== Khsrp (Far upstream element-binding protein 2) in Rattus norvegicus [Q99PF5] ==

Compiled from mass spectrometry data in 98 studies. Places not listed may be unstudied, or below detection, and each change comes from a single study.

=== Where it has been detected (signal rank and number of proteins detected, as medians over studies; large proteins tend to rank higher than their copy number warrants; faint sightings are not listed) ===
oligodendrocyte precursor cells — rank 54 of 3400 (1 study)
heart primordium — rank 120 of 7200 (1 study)
thymus — rank 89 of 3800 (1 study)
primitive heart tube — rank 170 of 7100 (1 study)
INS-1 cells — rank 270 of 5000 (1 study)
R28 cells — rank 260 of 4200 (1 study)
RCS cells — rank 260 of 3400 (1 study)
ependymal cells — rank 150 of 1100 (1 study)
PC12 cells — rank 270 of 3600 (3 studies, 190 to 700)
INS-1 832/13 cells — rank 260 of 3200 (1 study)
INS-1E cells — rank 370 of 6300 (2 studies, 110 to 630)
cortical neurons — rank 280 of 3300 (2 studies, 220 to 340)
spleen — rank 290 of 2600 (1 study)
astrocytes — rank 360 of 3700 (1 study)
retina — rank 150 of 520 (2 studies, 100 to 190)
cerebellum molecular layer — rank 490 of 5100 (1 study)
ovary — rank 370 of 2400 (1 study)
medial prefrontal cortex — rank 580 of 4500 (1 study)
cardiomyocytes — rank 520 of 3500 (4 studies, 280 to 530)
NR8383 macrophages — rank 330 of 1300 (1 study)
atrial cardiomyocytes — rank 600 of 4400 (1 study)
cardiomyocyte-neuron co-culture — rank 460 of 2500 (1 study)
bone marrow mesenchymal stromal cells — rank 800 of 7300 (1 study)
neurointermediate lobe of pituitary — rank 820 of 7400 (2 studies, 650 to 990)
lung — rank 690 of 5100 (3 studies, 480 to 720)
visual cortex — rank 430 of 1900 (1 study)
cultured neuronal cells — rank 790 of 6300 (1 study)
cerebellar white matter — rank 710 of 4900 (1 study)
testis — rank 560 of 3000 (4 studies, 490 to 810)
medial amygdala — rank 730 of 4500 (1 study)
NR8383 cells — rank 660 of 3700 (2 studies, 350 to 970)
C6 cells — rank 380 of 1100 (2 studies, 270 to 490)
prostate — rank 740 of 3900 (1 study)
submandibular gland — rank 820 of 4700 (1 study)
cardiac fibroblasts — rank 640 of 2800 (1 study)
colon — rank 550 of 1800 (1 study)
lateral septum — rank 820 of 3800 (1 study)
liver — rank 790 of 3300 (12 studies, middle half 640 to 1000)
spermatocytes — rank 900 of 4300 (1 study)
Sertoli cells — rank 930 of 4400 (1 study)
right atrium — rank 1100 of 5700 (1 study)
kidney — rank 900 of 4000 (6 studies, 830 to 1300)
spermatids — rank 950 of 4200 (1 study)
left atrium — rank 1100 of 5600 (1 study)
glomerulus — rank 1200 of 6200 (1 study)
cochlea — rank 690 of 2000 (1 study)
hippocampus — rank 1000 of 4400 (9 studies, middle half 630 to 1200)
trigeminal ganglion — rank 1100 of 4800 (1 study)
frontal cortex — rank 1300 of 5800 (2 studies, 1100 to 1400)
heart — rank 1100 of 4200 (9 studies, middle half 860 to 1600)
heart ventricle — rank 780 of 2100 (1 study)
brain — rank 940 of 3000 (8 studies, middle half 810 to 1100)
nucleus accumbens — rank 1400 of 5900 (2 studies, 580 to 2100)
spinal cord — rank 1400 of 5500 (4 studies, 1100 to 3000)
bronchoalveolar lavage fluid — rank 610 of 1100 (1 study)
skeletal muscle — rank 1100 of 3400 (1 study)
cerebral cortex — rank 1200 of 3900 (1 study)
left ventricle — rank 1400 of 5400 (1 study)
kidney tubules — rank 1600 of 5900 (1 study)
right ventricle — rank 1500 of 5300 (1 study)
neocortex — rank 1200 of 3300 (1 study)
biotube graft — rank 1100 of 1600 (1 study)
heart left ventricle — rank 1600 of 3300 (4 studies, 750 to 1700)
primary hepatocytes — rank 1400 of 2200 (1 study)

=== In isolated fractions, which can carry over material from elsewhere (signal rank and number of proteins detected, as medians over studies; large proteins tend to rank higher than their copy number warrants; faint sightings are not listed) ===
cardiomyocytes, membranes and myofilaments — rank 150 of 1500 (1 study)
PC12 cells, culture medium — rank 250 of 1900 (1 study)
INS-1E cells, membranes — rank 590 of 9300 (1 study)
INS-1E cells, nucleus — rank 1000 of 9300 (1 study)
INS-1E cells, cytoplasm — rank 1100 of 6800 (1 study)
L6 myoblasts, membranes — rank 1200 of 6200 (1 study)

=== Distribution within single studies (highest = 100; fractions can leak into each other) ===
spleen 100, testis 47, liver 42, lung 33, down to skeletal muscle 9
testis 100, lung 67, kidney 59, skeletal muscle 38
microvascular fragment spheroids 100, angiotumoroids 57, tumor cell spheroids 47

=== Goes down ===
angiotumoroids of primary rat breast tumor cells co-cultured with adipose-derived microvascular fragments in low-attachment culture vs spheroids of rat adipose-derived microvascular fragments grown in low-attachment culture; angiotumoroid (tumor cells plus microvascular fragments) vs microvascular fragment spheroid: 1.7x (n=4)
membrane-enriched fraction of rat L6 myoblast cell line differentiated into myotubes; 3 days of differentiation vs undifferentiated myoblasts: 1.4x (n=3)
membrane-enriched fraction of rat L6 myoblast cell line differentiated into myotubes; 7-day myotubes vs undifferentiated myoblasts: 1.6x (n=3)
precision-cut liver slices from adult Wistar rats cultured ex vivo; collagenase (24 h) vs untreated: 1.9x (n=3)
precision-cut liver slices from adult Wistar rats cultured ex vivo; collagenase plus benzonase (24 h) vs untreated: 2.2x (n=3)
rat PC12 cells (total cell lysate); ATG5 knockout vs wild type: 1.6x (n=3)

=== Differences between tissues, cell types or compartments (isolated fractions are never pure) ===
Rattus norvegicus INS-1E cells; cytoplasm vs total lysate: 1.9x lower (n=3)
Rattus norvegicus; skeletal muscle vs liver, both fresh frozen: 3.1x lower (n=4)
heart tissue of rats; right atrium vs right ventricle: 1.6x higher (n=3)
Rattus norvegicus; testis vs liver, both fresh frozen: 1.9x higher (n=4)
Rattus norvegicus; testis vs kidney: 1.7x higher (n=4)
Rattus norvegicus; testis vs liver: 1.5x higher (n=3)